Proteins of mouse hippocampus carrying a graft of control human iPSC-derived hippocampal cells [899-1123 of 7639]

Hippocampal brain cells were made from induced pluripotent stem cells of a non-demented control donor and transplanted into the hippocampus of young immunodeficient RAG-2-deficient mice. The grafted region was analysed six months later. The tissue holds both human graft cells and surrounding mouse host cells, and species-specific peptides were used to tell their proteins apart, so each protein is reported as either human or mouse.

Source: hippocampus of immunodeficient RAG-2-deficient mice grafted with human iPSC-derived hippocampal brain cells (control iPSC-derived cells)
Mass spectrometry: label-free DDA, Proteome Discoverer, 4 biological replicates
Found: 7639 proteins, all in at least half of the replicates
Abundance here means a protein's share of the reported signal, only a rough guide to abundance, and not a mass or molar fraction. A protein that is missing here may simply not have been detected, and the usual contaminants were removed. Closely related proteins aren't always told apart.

899. SNRPB2 (U2 small nuclear ribonucleoprotein B'') from Homo sapiens  0.016%
900. Psma5 (Proteasome subunit alpha type-5) from Mus musculus  0.016%
901. Crym (Ketimine reductase mu-crystallin) from Mus musculus  0.015%
902. SLC17A6 (Vesicular glutamate transporter 2) from Homo sapiens  0.015%
903. LAP3 (Cytosol aminopeptidase) from Homo sapiens  0.015%
904. Ppp3cb (Serine/threonine-protein phosphatase 2B catalytic subunit beta isoform) from Mus musculus  0.015%
905. COL6A2 (Collagen alpha-2(VI) chain) from Homo sapiens  0.015%
906. Ttr (Transthyretin) from Mus musculus  0.015%
907. Prdx2 (Peroxiredoxin-2) from Mus musculus  0.015%
908. SERBP1 (SERPINE1 mRNA-binding protein 1) from Homo sapiens  0.015%
909. PGLS (6-phosphogluconolactonase) from Homo sapiens  0.015%
910. EEF1D (Elongation factor 1-delta) from Homo sapiens  0.015%
911. ATP2B4 (Plasma membrane calcium-transporting ATPase 4) from Homo sapiens  0.015%
912. PSMA6 (Proteasome subunit alpha type-6) from Homo sapiens  0.015%
913. Syngr1 (Synaptogyrin-1) from Mus musculus  0.015%
914. FYN (Tyrosine-protein kinase Fyn) from Homo sapiens  0.015%
915. AKAP12 (A-kinase anchor protein 12) from Homo sapiens  0.015%
916. VAT1 (Synaptic vesicle membrane protein VAT-1 homolog) from Homo sapiens  0.015%
917. TBCD (Tubulin-specific chaperone D) from Homo sapiens  0.015%
918. PRKCSH (Glucosidase 2 subunit beta) from Homo sapiens  0.015%
919. HSD17B4 (Peroxisomal multifunctional enzyme type 2) from Homo sapiens  0.015%
920. C3 (Complement C3) from Mus musculus  0.015%
921. IARS2 (Isoleucine--tRNA ligase, mitochondrial) from Homo sapiens  0.015%
922. Atl1 (Atlastin-1) from Mus musculus  0.015%
923. ERP29 (Endoplasmic reticulum resident protein 29) from Homo sapiens  0.015%
924. HIBCH (3-hydroxyisobutyryl-CoA hydrolase, mitochondrial) from Homo sapiens  0.015%
925. HNRNPUL2 (Heterogeneous nuclear ribonucleoprotein U-like protein 2) from Homo sapiens  0.015%
926. GSTM2 (Glutathione S-transferase Mu 2) from Homo sapiens  0.015%
927. TNPO1 (Transportin-1) from Homo sapiens  0.015%
928. PSMD11 (26S proteasome non-ATPase regulatory subunit 11) from Homo sapiens  0.015%
929. Fus (RNA-binding protein FUS) from Mus musculus  0.015%
930. Dynll2 (Dynein light chain 2, cytoplasmic) from Mus musculus  0.015%
931. Rps14 (Small ribosomal subunit protein uS11) from Mus musculus  0.015%
932. Camk2d (Calcium/calmodulin-dependent protein kinase type II subunit delta) from Mus musculus  0.015%
933. IPO7 (Importin-7) from Homo sapiens  0.015%
934. TPP2 (Tripeptidyl-peptidase 2) from Homo sapiens  0.015%
935. Fh (Fumarate hydratase, mitochondrial) from Mus musculus  0.015%
936. Acsl6 (Long-chain-fatty-acid--CoA ligase 6) from Mus musculus  0.015%
937. Nt5dc3 (5'-nucleotidase domain-containing protein 3) from Mus musculus  0.015%
938. RPS12 (Small ribosomal subunit protein eS12) from Homo sapiens  0.015%
939. Plec (Plectin) from Mus musculus  0.015%
940. DLAT (Dihydrolipoyllysine-residue acetyltransferase component of pyruvate dehydrogenase complex, mitochondrial) from Homo sapiens  0.014%
941. RALA (Ras-related protein Ral-A) from Homo sapiens  0.014%
942. PCLO (Protein piccolo) from Homo sapiens  0.014%
943. FARP1 (FERM, ARHGEF and pleckstrin domain-containing protein 1) from Homo sapiens  0.014%
944. Sucla2 (Succinate--CoA ligase [ADP-forming] subunit beta, mitochondrial) from Mus musculus  0.014%
945. Aldh1l1 (Cytosolic 10-formyltetrahydrofolate dehydrogenase) from Mus musculus  0.014%
946. Uqcrb (Cytochrome b-c1 complex subunit 7) from Mus musculus  0.014%
947. Cap1 (Adenylyl cyclase-associated protein 1) from Mus musculus  0.014%
948. PSMD3 (26S proteasome non-ATPase regulatory subunit 3) from Homo sapiens  0.014%
949. Wasf1 (Actin-binding protein WASF1) from Mus musculus  0.014%
950. LRRC47 (Leucine-rich repeat-containing protein 47) from Homo sapiens  0.014%
951. Ap2s1 (AP-2 complex subunit sigma) from Mus musculus  0.014%
952. PPME1 (Protein phosphatase methylesterase 1) from Homo sapiens  0.014%
953. MAN2C1 (Alpha-mannosidase 2C1) from Homo sapiens  0.014%
954. ARHGAP1 (Rho GTPase-activating protein 1) from Homo sapiens  0.014%
955. Ndufs1 (NADH-ubiquinone oxidoreductase 75 kDa subunit, mitochondrial) from Mus musculus  0.014%
956. FERMT2 (Fermitin family homolog 2) from Homo sapiens  0.014%
957. PLXNA1 (Plexin-A1) from Homo sapiens  0.014%
958. NDRG4 (Protein NDRG4) from Homo sapiens  0.014%
959. Gdi2 (Rab GDP dissociation inhibitor beta) from Mus musculus  0.014%
960. Rps7 (Small ribosomal subunit protein eS7) from Mus musculus  0.014%
961. UPF1 (Regulator of nonsense transcripts 1) from Homo sapiens  0.014%
962. VARS1 (Valine--tRNA ligase) from Homo sapiens  0.014%
963. Rhog (Rho-related GTP-binding protein RhoG) from Mus musculus  0.014%
964. H2az2 (Histone H2A.V) from Mus musculus  0.014%
965. SCCPDH (Saccharopine dehydrogenase-like oxidoreductase) from Homo sapiens  0.014%
966. SLC25A22 (Mitochondrial glutamate carrier 1) from Homo sapiens  0.014%
967. GNL1 (Guanine nucleotide-binding protein-like 1) from Homo sapiens  0.014%
968. AFG3L2 (Mitochondrial inner membrane m-AAA protease component AFG3L2) from Homo sapiens  0.014%
969. SFXN5 (Sideroflexin-5) from Homo sapiens  0.014%
970. MT-CO1 (Cytochrome c oxidase subunit 1) from Homo sapiens  0.014%
971. Atp1a1 (Sodium/potassium-transporting ATPase subunit alpha-1) from Mus musculus  0.014%
972. Srsf7 (Serine/arginine-rich splicing factor 7) from Mus musculus  0.014%
973. CADM1 (Cell adhesion molecule 1) from Homo sapiens  0.014%
974. SNX12 (Sorting nexin-12) from Homo sapiens  0.014%
975. NEBL (Nebulette) from Homo sapiens  0.014%
976. AP1G1 (AP-1 complex subunit gamma-1) from Homo sapiens  0.014%
977. PAICS (Bifunctional phosphoribosylaminoimidazole carboxylase/phosphoribosylaminoimidazole succinocarboxamide synthetase) from Homo sapiens  0.014%
978. CARS1 (Cysteine--tRNA ligase, cytoplasmic) from Homo sapiens  0.014%
979. NADK2 (NAD kinase 2, mitochondrial) from Homo sapiens  0.014%
980. Gphn (Gephyrin) from Mus musculus  0.014%
981. TSG101 (Tumor susceptibility gene 101 protein) from Homo sapiens  0.014%
982. PRKRA (Interferon-inducible double-stranded RNA-dependent protein kinase activator A) from Homo sapiens  0.014%
983. GLG1 (Golgi apparatus protein 1) from Homo sapiens  0.014%
984. Cops4 (COP9 signalosome complex subunit 4) from Mus musculus  0.014%
985. Cst3 (Cystatin-C) from Mus musculus  0.014%
986. Cyria (CYFIP-related Rac1 interactor A) from Mus musculus  0.014%
987. PTGES2 (Prostaglandin E synthase 2) from Homo sapiens  0.014%
988. UBQLN1 (Ubiquilin-1) from Homo sapiens  0.014%
989. CD47 (Leukocyte surface antigen CD47) from Homo sapiens  0.014%
990. CSTB (Cystatin-B) from Homo sapiens  0.013%
991. ANXA7 (Annexin A7) from Homo sapiens  0.013%
992. DTD1 (D-aminoacyl-tRNA deacylase 1) from Homo sapiens  0.013%
993. EPHA4 (Ephrin type-A receptor 4) from Homo sapiens  0.013%
994. PI4KA (Phosphatidylinositol 4-kinase alpha) from Homo sapiens  0.013%
995. ECH1 (Delta(3,5)-Delta(2,4)-dienoyl-CoA isomerase, mitochondrial) from Homo sapiens  0.013%
996. CDC5L (Cell division cycle 5-like protein) from Homo sapiens  0.013%
997. PACS1 (Phosphofurin acidic cluster sorting protein 1) from Homo sapiens  0.013%
998. CRYAB (Alpha-crystallin B chain) from Homo sapiens  0.013%
999. ARPC5 (Actin-related protein 2/3 complex subunit 5) from Homo sapiens  0.013%
1000. RANBP1 (Ran-specific GTPase-activating protein) from Homo sapiens  0.013%
1001. HARS1 (Histidine--tRNA ligase, cytoplasmic) from Homo sapiens  0.013%
1002. Ndufa10 (NADH dehydrogenase [ubiquinone] 1 alpha subcomplex subunit 10, mitochondrial) from Mus musculus  0.013%
1003. LARS1 (Leucine--tRNA ligase, cytoplasmic) from Homo sapiens  0.013%
1004. RPL14 (Large ribosomal subunit protein eL14) from Homo sapiens  0.013%
1005. NSFL1C (NSFL1 cofactor p47) from Homo sapiens  0.013%
1006. Atp8a1 (Phospholipid-transporting ATPase IA) from Mus musculus  0.013%
1007. Mog (Myelin-oligodendrocyte glycoprotein) from Mus musculus  0.013%
1008. ANK3 (Ankyrin-3) from Homo sapiens  0.013%
1009. CUL4A (Cullin-4A) from Homo sapiens  0.013%
1010. ATAD3A (ATPase family AAA domain-containing protein 3A) from Homo sapiens  0.013%
1011. HNRNPH2 (Heterogeneous nuclear ribonucleoprotein H2) from Homo sapiens  0.013%
1012. SYN2 (Synapsin-2) from Homo sapiens  0.013%
1013. SLC25A12 (Electrogenic aspartate/glutamate antiporter SLC25A12, mitochondrial) from Homo sapiens  0.013%
1014. Arf5 (ADP-ribosylation factor 5) from Mus musculus  0.013%
1015. Samm50 (Sorting and assembly machinery component 50 homolog) from Mus musculus  0.013%
1016. GRB2 (Growth factor receptor-bound protein 2) from Homo sapiens  0.013%
1017. Gdi1 (Rab GDP dissociation inhibitor alpha) from Mus musculus  0.013%
1018. ATP6V1G2 (V-type proton ATPase subunit G 2) from Homo sapiens  0.013%
1019. GLUD1 (Glutamate dehydrogenase 1, mitochondrial) from Homo sapiens  0.013%
1020. G3bp2 (Ras GTPase-activating protein-binding protein 2) from Mus musculus  0.013%
1021. Vps29 (Vacuolar protein sorting-associated protein 29) from Mus musculus  0.013%
1022. KIF1A (Kinesin-like protein KIF1A) from Homo sapiens  0.013%
1023. Dnm1 (Dynamin-1) from Mus musculus  0.013%
1024. PFKM (ATP-dependent 6-phosphofructokinase, muscle type) from Homo sapiens  0.013%
1025. Cmpk1 (UMP-CMP kinase) from Mus musculus  0.013%
1026. USP7 (Ubiquitin carboxyl-terminal hydrolase 7) from Homo sapiens  0.013%
1027. TRIM28 (Transcription intermediary factor 1-beta) from Homo sapiens  0.013%
1028. Sdhb (Succinate dehydrogenase [ubiquinone] iron-sulfur subunit, mitochondrial) from Mus musculus  0.013%
1029. NARS1 (Asparagine--tRNA ligase, cytoplasmic) from Homo sapiens  0.013%
1030. EPS15L1 (Epidermal growth factor receptor substrate 15-like 1) from Homo sapiens  0.013%
1031. HAGH (Hydroxyacylglutathione hydrolase, mitochondrial) from Homo sapiens  0.013%
1032. CACYBP (Calcyclin-binding protein) from Homo sapiens  0.013%
1033. STX7 (Syntaxin-7) from Homo sapiens  0.013%
1034. Serpina1e (Alpha-1-antitrypsin 1-5) from Mus musculus  0.013%
1035. Ruvbl1 (RuvB-like 1) from Mus musculus  0.013%
1036. ACOT9 (Acyl-coenzyme A thioesterase 9, mitochondrial) from Homo sapiens  0.013%
1037. CORO2B (Coronin-2B) from Homo sapiens  0.013%
1038. DYNC1I2 (Cytoplasmic dynein 1 intermediate chain 2) from Homo sapiens  0.013%
1039. Epb41l2 (Band 4.1-like protein 2) from Mus musculus  0.013%
1040. Ndufa9 (NADH dehydrogenase [ubiquinone] 1 alpha subcomplex subunit 9, mitochondrial) from Mus musculus  0.013%
1041. UBR4 (E3 ubiquitin-protein ligase UBR4) from Homo sapiens  0.012%
1042. SLC4A10 (Sodium-driven chloride bicarbonate exchanger) from Homo sapiens  0.012%
1043. Sgip1 (SH3-containing GRB2-like protein 3-interacting protein 1) from Mus musculus  0.012%
1044. GRHPR (Glyoxylate reductase/hydroxypyruvate reductase) from Homo sapiens  0.012%
1045. PPP1R7 (Protein phosphatase 1 regulatory subunit 7) from Homo sapiens  0.012%
1046. CHORDC1 (Cysteine and histidine-rich domain-containing protein 1) from Homo sapiens  0.012%
1047. PREP (Prolyl endopeptidase) from Homo sapiens  0.012%
1048. Pdia3 (Protein disulfide-isomerase A3) from Mus musculus  0.012%
1049. DUSP3 (Dual specificity protein phosphatase 3) from Homo sapiens  0.012%
1050. SAR1A (Small COPII coat GTPase SAR1A) from Homo sapiens  0.012%
1051. Ank2 (Ankyrin-2) from Mus musculus  0.012%
1052. ELAVL4 (ELAV-like protein 4) from Homo sapiens  0.012%
1053. ATP1B1 (Sodium/potassium-transporting ATPase subunit beta-1) from Homo sapiens  0.012%
1054. Rps20 (Small ribosomal subunit protein uS10) from Mus musculus  0.012%
1055. Syngr3 (Synaptogyrin-3) from Mus musculus  0.012%
1056. Ranbp1 (Ran-specific GTPase-activating protein) from Mus musculus  0.012%
1057. Rap1gap (Rap1 GTPase-activating protein 1) from Mus musculus  0.012%
1058. Dpp6 (A-type potassium channel modulatory protein DPP6) from Mus musculus  0.012%
1059. ENOPH1 (Enolase-phosphatase E1) from Homo sapiens  0.012%
1060. Fgg (Fibrinogen gamma chain) from Mus musculus  0.012%
1061. IDH1 (Isocitrate dehydrogenase [NADP] cytoplasmic) from Homo sapiens  0.012%
1062. Cox6b1 (Cytochrome c oxidase subunit 6B1) from Mus musculus  0.012%
1063. NELL2 (Protein kinase C-binding protein NELL2) from Homo sapiens  0.012%
1064. Crmp1 (Dihydropyrimidinase-related protein 1) from Mus musculus  0.012%
1065. ANP32A (Acidic leucine-rich nuclear phosphoprotein 32 family member A) from Homo sapiens  0.012%
1066. EIF4G1 (Eukaryotic translation initiation factor 4 gamma 1) from Homo sapiens  0.012%
1067. Rpl23a (Large ribosomal subunit protein uL23) from Mus musculus  0.012%
1068. ME3 (NADP-dependent malic enzyme, mitochondrial) from Homo sapiens  0.012%
1069. ARHGAP35 (Rho GTPase-activating protein 35) from Homo sapiens  0.012%
1070. KHDRBS1 (KH domain-containing, RNA-binding, signal transduction-associated protein 1) from Homo sapiens  0.012%
1071. Pfkp (ATP-dependent 6-phosphofructokinase, platelet type) from Mus musculus  0.012%
1072. AK1 (Adenylate kinase isoenzyme 1) from Homo sapiens  0.012%
1073. NDUFA7 (NADH dehydrogenase [ubiquinone] 1 alpha subcomplex subunit 7) from Homo sapiens  0.012%
1074. RPS10 (Small ribosomal subunit protein eS10) from Homo sapiens  0.012%
1075. Rtn4 (Reticulon-4) from Mus musculus  0.012%
1076. HSPA12A (Heat shock 70 kDa protein 12A) from Homo sapiens  0.012%
1077. PLXNA4 (Plexin-A4) from Homo sapiens  0.012%
1078. PDHX (Pyruvate dehydrogenase protein X component, mitochondrial) from Homo sapiens  0.012%
1079. PLAA (Phospholipase A-2-activating protein) from Homo sapiens  0.012%
1080. ROCK2 (Rho-associated protein kinase 2) from Homo sapiens  0.012%
1081. Rpl17 (Large ribosomal subunit protein uL22) from Mus musculus  0.012%
1082. PARP1 (Poly [ADP-ribose] polymerase 1) from Homo sapiens  0.012%
1083. Pygb (Glycogen phosphorylase, brain form) from Mus musculus  0.012%
1084. NEB (Nebulin) from Homo sapiens  0.012%
1085. GLUL (Glutamine synthetase) from Homo sapiens  0.012%
1086. COPB2 (Coatomer subunit beta') from Homo sapiens  0.012%
1087. LTA4H (Leukotriene A-4 hydrolase) from Homo sapiens  0.012%
1088. OGDH (2-oxoglutarate dehydrogenase complex component E1) from Homo sapiens  0.012%
1089. Mocs3 (Adenylyltransferase and sulfurtransferase MOCS3) from Mus musculus  0.012%
1090. NDUFB10 (NADH dehydrogenase [ubiquinone] 1 beta subcomplex subunit 10) from Homo sapiens  0.012%
1091. Phyhip (Phytanoyl-CoA hydroxylase-interacting protein) from Mus musculus  0.012%
1092. AP2A2 (AP-2 complex subunit alpha-2) from Homo sapiens  0.012%
1093. Rab1b (Ras-related protein Rab-1B) from Mus musculus  0.012%
1094. Ndufa8 (NADH dehydrogenase [ubiquinone] 1 alpha subcomplex subunit 8) from Mus musculus  0.012%
1095. Gdap1l1 (Ganglioside-induced differentiation-associated protein 1-like 1) from Mus musculus  0.012%
1096. Ppp1cb (Serine/threonine-protein phosphatase PP1-beta catalytic subunit) from Mus musculus  0.012%
1097. HSD17B12 (Very-long-chain 3-oxoacyl-CoA reductase) from Homo sapiens  0.012%
1098. EIF4H (Eukaryotic translation initiation factor 4H) from Homo sapiens  0.012%
1099. GSPT1 (Eukaryotic peptide chain release factor GTP-binding subunit ERF3A) from Homo sapiens  0.012%
1100. CUL4B (Cullin-4B) from Homo sapiens  0.012%
1101. CTNND1 (Catenin delta-1) from Homo sapiens  0.012%
1102. COPB1 (Coatomer subunit beta) from Homo sapiens  0.012%
1103. Atp5mg (ATP synthase F(0) complex subunit g, mitochondrial) from Mus musculus  0.012%
1104. KPNA4 (Importin subunit alpha-3) from Homo sapiens  0.012%
1105. Gad2 (Glutamate decarboxylase 2) from Mus musculus  0.012%
1106. CAPN1 (Calpain-1 catalytic subunit) from Homo sapiens  0.012%
1107. PSMD6 (26S proteasome non-ATPase regulatory subunit 6) from Homo sapiens  0.012%
1108. PEPD (Xaa-Pro dipeptidase) from Homo sapiens  0.012%
1109. Omg (Oligodendrocyte-myelin glycoprotein) from Mus musculus  0.012%
1110. NEDD4L (E3 ubiquitin-protein ligase NEDD4-like) from Homo sapiens  0.012%
1111. Rab35 (Ras-related protein Rab-35) from Mus musculus  0.012%
1112. NUDC (Nuclear migration protein nudC) from Homo sapiens  0.012%
1113. Prkce (Protein kinase C epsilon type) from Mus musculus  0.012%
1114. COX6A1 (Cytochrome c oxidase subunit 6A1, mitochondrial) from Homo sapiens  0.012%
1115. CD81 (CD81 antigen) from Homo sapiens  0.012%
1116. Sec22b (Vesicle-trafficking protein SEC22b) from Mus musculus  0.012%
1117. PURB (Transcriptional regulator protein Pur-beta) from Homo sapiens  0.012%
1118. NAP1L1 (Nucleosome assembly protein 1-like 1) from Homo sapiens  0.012%
1119. Mink1 (Misshapen-like kinase 1) from Mus musculus  0.012%
1120. APMAP (Adipocyte plasma membrane-associated protein) from Homo sapiens  0.012%
1121. PALS2 (Protein PALS2) from Homo sapiens  0.011%
1122. Crnkl1 (Crooked neck-like protein 1) from Mus musculus  0.011%
1123. TMEM35A (Novel acetylcholine receptor chaperone) from Homo sapiens  0.011%